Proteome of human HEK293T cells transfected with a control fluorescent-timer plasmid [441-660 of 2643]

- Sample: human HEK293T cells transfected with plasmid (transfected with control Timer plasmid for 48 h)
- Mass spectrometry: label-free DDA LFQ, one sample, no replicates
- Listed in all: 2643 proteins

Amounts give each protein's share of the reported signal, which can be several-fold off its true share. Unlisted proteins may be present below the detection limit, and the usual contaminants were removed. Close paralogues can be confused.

| gene name | accession | protein name | share (ppm) |
| --- | --- | --- | --- |
| SAFB | Q15424 | Scaffold attachment factor B1 | 490 |
| MYL6 | P60660 | Myosin light polypeptide 6 | 490 |
| EIF4H | Q15056 | Eukaryotic translation initiation factor 4H | 480 |
| AIFM1 | O95831 | Apoptosis-inducing factor 1, mitochondrial | 480 |
| DNM1L | O00429 | Dynamin-1-like protein | 480 |
| RPL15 | P61313 | Large ribosomal subunit protein eL15 | 480 |
| RPL3 | P39023 | Large ribosomal subunit protein uL3 | 480 |
| PDCD5 | O14737 | Programmed cell death protein 5 | 470 |
| CNN3 | Q15417 | Calponin-3 | 470 |
| KARS1 | Q15046 | Lysine--tRNA ligase | 470 |
| RCN1 | Q15293 | Reticulocalbin-1 | 470 |
| XPO5 | Q9HAV4 | Exportin-5 | 470 |
| HAT1 | O14929 | Histone acetyltransferase type B catalytic subunit | 470 |
| CBS | P35520 | Cystathionine beta-synthase | 470 |
| CAPRIN1 | Q14444 | Caprin-1 | 460 |
| NUP93 | Q8N1F7 | Nuclear pore complex protein Nup93 | 460 |
| WDR1 | O75083 | WD repeat-containing protein 1 | 460 |
| FDPS | P14324 | Farnesyl pyrophosphate synthase | 460 |
| MPI | P34949 | Mannose-6-phosphate isomerase | 460 |
| FAM50A | Q14320 | Protein FAM50A | 460 |
| SF3A3 | Q12874 | Splicing factor 3A subunit 3 | 450 |
| NSFL1C | Q9UNZ2 | NSFL1 cofactor p47 | 450 |
| EIF2S2 | P20042 | Eukaryotic translation initiation factor 2 subunit 2 | 450 |
| SNRPD2 | P62316 | Small nuclear ribonucleoprotein Sm D2 | 450 |
| PAFAH1B3 | Q15102 | Platelet-activating factor acetylhydrolase IB subunit alpha1 | 450 |
| CPNE3 | O75131 | Copine-3 | 450 |
| UBE2M | P61081 | NEDD8-conjugating enzyme Ubc12 | 450 |
| RPLP1 | P05386 | Large ribosomal subunit protein P1 | 450 |
| HADH | Q16836 | Hydroxyacyl-coenzyme A dehydrogenase, mitochondrial | 440 |
| RPL32 | P62910 | Large ribosomal subunit protein eL32 | 440 |
| SRM | P19623 | Spermidine synthase | 440 |
| GRPEL1 | Q9HAV7 | GrpE protein homolog 1, mitochondrial | 440 |
| MARCKS | P29966 | Myristoylated alanine-rich C-kinase substrate | 440 |
| PSMB5 | P28074 | Proteasome subunit beta type-5 | 440 |
| RPL36 | Q9Y3U8 | Large ribosomal subunit protein eL36 | 440 |
| DDX19A | Q9NUU7 | ATP-dependent RNA helicase DDX19A | 430 |
| CTTN | Q14247 | Src substrate cortactin | 430 |
| CSDE1 | O75534 | Cold shock domain-containing protein E1 | 430 |
| RPL28 | P46779 | Large ribosomal subunit protein eL28 | 430 |
| MPST | P25325 | 3-mercaptopyruvate sulfurtransferase | 430 |
| CIAPIN1 | Q6FI81 | Anamorsin | 430 |
| PSMD12 | O00232 | 26S proteasome non-ATPase regulatory subunit 12 | 420 |
| PRDX5 | P30044 | Peroxiredoxin-5, mitochondrial | 420 |
| PDE4DIP | Q5VU43 | Myomegalin | 420 |
| SYAP1 | Q96A49 | Synapse-associated protein 1 | 420 |
| DNAJC7 | Q99615 | DnaJ homolog subfamily C member 7 | 420 |
| EIF4A3 | P38919 | Eukaryotic initiation factor 4A-III | 420 |
| RPS20 | P60866 | Small ribosomal subunit protein uS10 | 420 |
| APEX1 | P27695 | DNA repair nuclease/redox regulator APEX1 | 420 |
| BCAP31 | P51572 | B-cell receptor-associated protein 31 | 420 |
| EIF3F | O00303 | Eukaryotic translation initiation factor 3 subunit F | 420 |
| FARSB | Q9NSD9 | Phenylalanine--tRNA ligase beta subunit | 420 |
| SRSF6 | Q13247 | Serine/arginine-rich splicing factor 6 | 420 |
| AIMP1 | Q12904 | Aminoacyl tRNA synthase complex-interacting multifunctional protein 1 | 420 |
| HNRNPDL | O14979 | Heterogeneous nuclear ribonucleoprotein D-like | 420 |
| TBCA | O75347 | Tubulin-specific chaperone A | 420 |
| PFDN5 | Q99471 | Prefoldin subunit 5 | 410 |
| DCTPP1 | Q9H773 | dCTP pyrophosphatase 1 | 410 |
| UNC45A | Q9H3U1 | Protein unc-45 homolog A | 410 |
| ARF1/ARF3 | P84077 | ADP-ribosylation factor 1 | 410 |
| NUDT21 | O43809 | Cleavage and polyadenylation specificity factor subunit 5 | 410 |
| DIS3 | Q9Y2L1 | Exosome complex exonuclease RRP44 | 410 |
| DNAJC8 | O75937 | DnaJ homolog subfamily C member 8 | 410 |
| PITRM1 | Q5JRX3 | Presequence protease, mitochondrial | 410 |
| HNRNPL | P14866 | Heterogeneous nuclear ribonucleoprotein L | 410 |
| GLUD1/GLUD2 | P00367 | Glutamate dehydrogenase 1, mitochondrial | 410 |
| MAP2K2 | P36507 | Dual specificity mitogen-activated protein kinase kinase 2 | 410 |
| TOMM70 | O94826 | Mitochondrial import receptor subunit TOM70 | 410 |
| IDH3A | P50213 | Isocitrate dehydrogenase [NAD] subunit alpha, mitochondrial | 400 |
| IRS4 | O14654 | Insulin receptor substrate 4 | 400 |
| RPA1 | P27694 | Replication protein A 70 kDa DNA-binding subunit | 400 |
| TPM4 | P67936 | Tropomyosin alpha-4 chain | 400 |
| G6PD | P11413 | Glucose-6-phosphate 1-dehydrogenase | 400 |
| PTGES3 | Q15185 | Prostaglandin E synthase 3 | 400 |
| EEF1A2 | Q05639 | Elongation factor 1-alpha 2 | 400 |
| PSME3 | P61289 | Proteasome activator complex subunit 3 | 400 |
| KHDRBS1 | Q07666 | KH domain-containing, RNA-binding, signal transduction-associated protein 1 | 400 |
| SF1 | Q15637 | Splicing factor 1 | 400 |
| SLC16A1 | P53985 | Monocarboxylate transporter 1 | 400 |
| SMC4 | Q9NTJ3 | Structural maintenance of chromosomes protein 4 | 400 |
| SMC2 | O95347 | Structural maintenance of chromosomes protein 2 | 390 |
| VAT1 | Q99536 | Synaptic vesicle membrane protein VAT-1 homolog | 390 |
| FARSA | Q9Y285 | Phenylalanine--tRNA ligase alpha subunit | 390 |
| CHORDC1 | Q9UHD1 | Cysteine and histidine-rich domain-containing protein 1 | 390 |
| COPS2 | P61201 | COP9 signalosome complex subunit 2 | 390 |
| RCN2 | Q14257 | Reticulocalbin-2 | 390 |
| RPL21 | P46778 | Large ribosomal subunit protein eL21 | 390 |
| ADH5 | P11766 | Alcohol dehydrogenase class-3 | 390 |
| DDX46 | Q7L014 | Probable ATP-dependent RNA helicase DDX46 | 390 |
| ALDH9A1 | P49189 | 4-trimethylaminobutyraldehyde dehydrogenase | 390 |
| IARS2 | Q9NSE4 | Isoleucine--tRNA ligase, mitochondrial | 390 |
| SNRPA1 | P09661 | U2 small nuclear ribonucleoprotein A' | 390 |
| DNM2 | P50570 | Dynamin-2 | 380 |
| RPL23A | P62750 | Large ribosomal subunit protein uL23 | 380 |
| HADHA | P40939 | Trifunctional enzyme subunit alpha, mitochondrial | 380 |
| HMGCS1 | Q01581 | Hydroxymethylglutaryl-CoA synthase, cytoplasmic | 380 |
| PFKL | P17858 | ATP-dependent 6-phosphofructokinase, liver type | 380 |
| EIF4G2 | P78344 | Eukaryotic translation initiation factor 4 gamma 2 | 380 |
| AKAP12 | Q02952 | A-kinase anchor protein 12 | 380 |
| CTNNA1 | P35221 | Catenin alpha-1 | 380 |
| VPS35 | Q96QK1 | Vacuolar protein sorting-associated protein 35 | 380 |
| RPS16 | P62249 | Small ribosomal subunit protein uS9 | 380 |
| CSTB | P04080 | Cystatin-B | 380 |
| CDK1 | P06493 | Cyclin-dependent kinase 1 | 380 |
| COPG1 | Q9Y678 | Coatomer subunit gamma-1 | 380 |
| RBBP4 | Q09028 | Histone-binding protein RBBP4 | 370 |
| CYB5R3 | P00387 | NADH-cytochrome b5 reductase 3 | 370 |
| TXNDC17 | Q9BRA2 | Thioredoxin domain-containing protein 17 | 370 |
| UBE2V2 | Q15819 | Ubiquitin-conjugating enzyme E2 variant 2 | 370 |
| FSCN1 | Q16658 | Fascin | 370 |
| ATXN10 | Q9UBB4 | Ataxin-10 | 370 |
| API5 | Q9BZZ5 | Apoptosis inhibitor 5 | 370 |
| CLINT1 | Q14677 | Clathrin interactor 1 | 370 |
| CUL4B | Q13620 | Cullin-4B | 370 |
| SRRM2 | Q9UQ35 | Serine/arginine repetitive matrix protein 2 | 370 |
| SCP2 | P22307 | Sterol carrier protein 2 | 370 |
| DHX15 | O43143 | ATP-dependent RNA helicase DHX15 | 370 |
| RPN1 | P04843 | Dolichyl-diphosphooligosaccharide--protein glycosyltransferase subunit 1 | 370 |
| COPB2 | P35606 | Coatomer subunit beta' | 360 |
| UBA2 | Q9UBT2 | SUMO-activating enzyme subunit 2 | 360 |
| SRRM1 | Q8IYB3 | Serine/arginine repetitive matrix protein 1 | 360 |
| SRI | P30626 | Sorcin | 360 |
| RPL11 | P62913 | Large ribosomal subunit protein uL5 | 360 |
| RPL23 | P62829 | Large ribosomal subunit protein uL14 | 360 |
| SGTA | O43765 | Small glutamine-rich tetratricopeptide repeat-containing protein alpha | 360 |
| NUDT5 | Q9UKK9 | ADP-sugar pyrophosphatase | 360 |
| CPOX | P36551 | Oxygen-dependent coproporphyrinogen-III oxidase, mitochondrial | 360 |
| RBM8A | Q9Y5S9 | RNA-binding protein 8A | 360 |
| SKP1 | P63208 | S-phase kinase-associated protein 1 | 360 |
| SNRNP70 | P08621 | U1 small nuclear ribonucleoprotein 70 kDa | 360 |
| SNX2 | O60749 | Sorting nexin-2 | 360 |
| RBM4 | Q9BWF3 | RNA-binding protein 4 | 360 |
| PSMD4 | P55036 | 26S proteasome non-ATPase regulatory subunit 4 | 360 |
| SOD2 | P04179 | Superoxide dismutase [Mn], mitochondrial | 350 |
| EIF3G | O75821 | Eukaryotic translation initiation factor 3 subunit G | 350 |
| CLIC1 | O00299 | Chloride intracellular channel protein 1 | 350 |
| UMPS | P11172 | Uridine 5'-monophosphate synthase | 350 |
| GTF2I | P78347 | General transcription factor II-I | 350 |
| USP9X | Q93008 | Ubiquitin carboxyl-terminal hydrolase 9X | 350 |
| DTYMK | P23919 | Thymidylate kinase | 350 |
| SAE1 | Q9UBE0 | SUMO-activating enzyme subunit 1 | 350 |
| TFG | Q92734 | Protein TFG | 350 |
| CLNS1A | P54105 | Methylosome subunit pICln | 350 |
| CNDP2 | Q96KP4 | Cytosolic non-specific dipeptidase | 340 |
| GDI1 | P31150 | Rab GDP dissociation inhibitor alpha | 340 |
| PGRMC1 | O00264 | Membrane-associated progesterone receptor component 1 | 340 |
| SEC31A | O94979 | Protein transport protein Sec31A | 340 |
| RDX | P35241 | Radixin | 340 |
| CRKL | P46109 | Crk-like protein | 340 |
| ESD | P10768 | S-formylglutathione hydrolase | 340 |
| NAXE | Q8NCW5 | NAD(P)H-hydrate epimerase | 340 |
| UTRN | P46939 | Utrophin | 340 |
| PFKP | Q01813 | ATP-dependent 6-phosphofructokinase, platelet type | 340 |
| PFKM | P08237 | ATP-dependent 6-phosphofructokinase, muscle type | 340 |
| RPL13A/RPL13AP3 | P40429 | Large ribosomal subunit protein uL13 | 340 |
| PPP5C | P53041 | Serine/threonine-protein phosphatase 5 | 340 |
| RO60 | P10155 | RNA-binding protein RO60 | 330 |
| PSMB7 | Q99436 | Proteasome subunit beta type-7 | 330 |
| RPS27 | P42677 | Small ribosomal subunit protein eS27 | 330 |
| STUB1 | Q9UNE7 | E3 ubiquitin-protein ligase CHIP | 330 |
| DCTN1 | Q14203 | Dynactin subunit 1 | 330 |
| RPL24 | P83731 | Large ribosomal subunit protein eL24 | 330 |
| GSTK1 | Q9Y2Q3 | Glutathione S-transferase kappa 1 | 330 |
| RTRAF | Q9Y224 | RNA transcription, translation and transport factor protein | 330 |
| ALYREF | Q86V81 | THO complex subunit 4 | 330 |
| EIF2S3/EIF2S3B | P41091 | Eukaryotic translation initiation factor 2 subunit 3 | 330 |
| UPF1 | Q92900 | Regulator of nonsense transcripts 1 | 330 |
| COPS4 | Q9BT78 | COP9 signalosome complex subunit 4 | 330 |
| PRMT1 | Q99873 | Protein arginine N-methyltransferase 1 | 320 |
| THRAP3 | Q9Y2W1 | Thyroid hormone receptor-associated protein 3 | 320 |
| TTC1 | Q99614 | Tetratricopeptide repeat protein 1 | 320 |
| LARP1 | Q6PKG0 | La-related protein 1 | 320 |
| U2AF2 | P26368 | Splicing factor U2AF 65 kDa subunit | 320 |
| MRI1 | Q9BV20 | Methylthioribose-1-phosphate isomerase | 320 |
| RPS15A | P62244 | Small ribosomal subunit protein uS8 | 320 |
| ECPAS | Q5VYK3 | Proteasome adapter and scaffold protein ECM29 | 320 |
| MTAP | Q13126 | S-methyl-5'-thioadenosine phosphorylase | 320 |
| PPAT | Q06203 | Amidophosphoribosyltransferase | 320 |
| ALDH2 | P05091 | Aldehyde dehydrogenase, mitochondrial | 320 |
| VBP1 | P61758 | Prefoldin subunit 3 | 320 |
| RPS29 | P62273 | Small ribosomal subunit protein uS14 | 320 |
| HNRNPUL1 | Q9BUJ2 | Heterogeneous nuclear ribonucleoprotein U-like protein 1 | 320 |
| USP7 | Q93009 | Ubiquitin carboxyl-terminal hydrolase 7 | 320 |
| PARP1 | P09874 | Poly [ADP-ribose] polymerase 1 | 310 |
| NCAPD2 | Q15021 | Condensin complex subunit 1 | 310 |
| ZYX | Q15942 | Zyxin | 310 |
| PIN1 | Q13526 | Peptidyl-prolyl cis-trans isomerase NIMA-interacting 1 | 310 |
| EIF3H | O15372 | Eukaryotic translation initiation factor 3 subunit H | 310 |
| RPL9 | P32969 | Large ribosomal subunit protein uL6 | 310 |
| ADI1 | Q9BV57 | Acireductone dioxygenase | 310 |
| TPD52L2 | O43399 | Tumor protein D54 | 310 |
| ACTR1A | P61163 | Alpha-centractin | 310 |
| RPL27A | P46776 | Large ribosomal subunit protein uL15 | 310 |
| ECI1 | P42126 | Enoyl-CoA delta isomerase 1, mitochondrial | 310 |
| CKAP4 | Q07065 | Cytoskeleton-associated protein 4 | 310 |
| NAP1L4 | Q99733 | Nucleosome assembly protein 1-like 4 | 310 |
| RPS25 | P62851 | Small ribosomal subunit protein eS25 | 310 |
| COPS3 | Q9UNS2 | COP9 signalosome complex subunit 3 | 310 |
| NUCKS1 | Q9H1E3 | Nuclear ubiquitous casein and cyclin-dependent kinase substrate 1 | 310 |
| TIMM44 | O43615 | Mitochondrial import inner membrane translocase subunit TIM44 | 310 |
| ESYT1 | Q9BSJ8 | Extended synaptotagmin-1 | 300 |
| PLIN3 | O60664 | Perilipin-3 | 300 |
| EIF3J | O75822 | Eukaryotic translation initiation factor 3 subunit J | 300 |
| ETF1 | P62495 | Eukaryotic peptide chain release factor subunit 1 | 300 |
| BLMH | Q13867 | Bleomycin hydrolase | 300 |
| LRRC47 | Q8N1G4 | Leucine-rich repeat-containing protein 47 | 300 |
| TXNRD1 | Q16881 | Thioredoxin reductase 1, cytoplasmic | 300 |
| DDX21 | Q9NR30 | Nucleolar RNA helicase 2 | 300 |
| EIF3M | Q7L2H7 | Eukaryotic translation initiation factor 3 subunit M | 300 |
| SRSF9 | Q13242 | Serine/arginine-rich splicing factor 9 | 300 |
| MANF | P55145 | Mesencephalic astrocyte-derived neurotrophic factor | 300 |
| TRA2B | P62995 | Transformer-2 protein homolog beta | 300 |
| COPS5 | Q92905 | COP9 signalosome complex subunit 5 | 300 |
| ERP44 | Q9BS26 | Endoplasmic reticulum resident protein 44 | 290 |
| CTNND1 | O60716 | Catenin delta-1 | 290 |
| U2SURP | O15042 | U2 snRNP-associated SURP motif-containing protein | 290 |
| CSNK2A1/CSNK2A3 | P68400 | Casein kinase II subunit alpha | 290 |
| UBA6 | A0AVT1 | Ubiquitin-like modifier-activating enzyme 6 | 290 |
| RTN4 | Q9NQC3 | Reticulon-4 | 290 |
| ACP1 | P24666 | Low molecular weight phosphotyrosine protein phosphatase | 290 |